**Saccharomyces cerevisiae STT3 (Dolichyl-diphosphooligosaccharide--protein glycosyltransferase subunit STT3) [P39007]**

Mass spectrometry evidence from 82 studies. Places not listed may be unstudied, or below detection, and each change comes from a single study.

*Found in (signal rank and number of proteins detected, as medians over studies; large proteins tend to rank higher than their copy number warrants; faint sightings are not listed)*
cultured cells — rank 1000 of 3300 (69 studies, middle half 880 to 1400)
meiotic cells — rank 1000 of 2600 (1 study)

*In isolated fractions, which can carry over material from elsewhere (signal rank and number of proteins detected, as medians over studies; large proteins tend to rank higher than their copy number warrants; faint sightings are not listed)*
cultured cells, ER membranes, Elo3 immunoisolation — rank 16 of 2100 (1 study)
cultured cells, ER membranes, Rtn1 immunoisolation — rank 59 of 1600 (1 study)
cultured cells, vacuolar membrane — rank 110 of 2600 (1 study)
cultured cells, carbonate-washed membranes — rank 220 of 2900 (1 study)
cultured cells, 6,000 g pellet — rank 500 of 4000 (1 study)
cultured cells, vacuoles — rank 360 of 2000 (1 study)
cultured cells, 3,000 g pellet — rank 560 of 3900 (1 study)
cultured cells, insoluble fraction — rank 490 of 3000 (2 studies, 350 to 630)
cultured cells, 1,000 g pellet — rank 580 of 3900 (1 study)
cultured cells, nucleus — rank 610 of 3400 (1 study)
cultured cells, 12,000 g pellet — rank 690 of 3600 (1 study)
cultured cells, crude membranes — rank 690 of 3500 (1 study)
cultured cells, ribosomes — rank 550 of 1900 (1 study)
cultured cells, mitochondria — rank 720 of 2900 (4 studies, 330 to 910)
cultured cells, chromatin — rank 1000 of 4300 (2 studies, 800 to 1300)

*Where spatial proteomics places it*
endoplasmic reticulum — yeast cells

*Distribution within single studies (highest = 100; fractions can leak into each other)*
fractions of cultured cells: ER membranes, Rtn1 immunoisolation 100, carbonate-washed membranes 18, crude membranes 7, whole 3
fractions of cultured cells: 3,000 g pellet 100, 6,000 g pellet 95, 1,000 g pellet 84, 12,000 g pellet 46, down to 78,000 g pellet 1

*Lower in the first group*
Zeocin vs untreated, in wild-type cells — chromatin fraction of alpha-factor G1-arrested Saccharomyces cerevisiae cells — 1.4× (n=3)
desiccated and rehydrated soluble fraction vs total lysate — clarified lysate of Saccharomyces cerevisiae BY4742 cells from log-phase culture — 24× (n=3)

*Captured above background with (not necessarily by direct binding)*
ALFA-tagged Lcb1 pull-down vs untagged control pull-down — anti-ALFA pull-downs from Saccharomyces cerevisiae cells — 2.9× (n=3)

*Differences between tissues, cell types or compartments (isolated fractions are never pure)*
pellet vs supernatant fraction, unstressed — high-speed sedimentation fractions of cross-linked lysate of Saccharomyces cerevisiae cells expressing Myc-tagged Tpk3 — 4.9× higher (n=3)
Elo3-isolated ER membranes vs whole cell lysate — Saccharomyces cerevisiae cells expressing Elo3 bait grown in SCD complete medium — 34× higher (n=3)
Rtn1-isolated ER membranes vs whole cell lysate — Saccharomyces cerevisiae cells expressing Rtn1 bait grown in SCD complete medium — 28× higher (n=3)